== LOC542363, Alcohol dehydrogenase 1, Zea mays ==

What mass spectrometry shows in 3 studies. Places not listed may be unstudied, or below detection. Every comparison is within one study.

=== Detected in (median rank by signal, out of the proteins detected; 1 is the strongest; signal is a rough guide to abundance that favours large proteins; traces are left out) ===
callus  no. 80 of 1400 (1 study)
root  no. 170 of 1000 (2 studies, 140 to 210)
embryo  no. 290 of 1700 (1 study)

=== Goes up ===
callus induced in culture from immature zygotic embryos of maize Tuxpeño VS-535 vs immature zygotic embryos of maize Tuxpeño VS-535 | callus induced from immature embryo (one month) vs immature embryo | 3.2x (n=3)
mature zygotic embryos of maize Tuxpeño VS-535 vs immature zygotic embryos of maize Tuxpeño VS-535 | mature embryo vs immature embryo | 2.5x (n=3)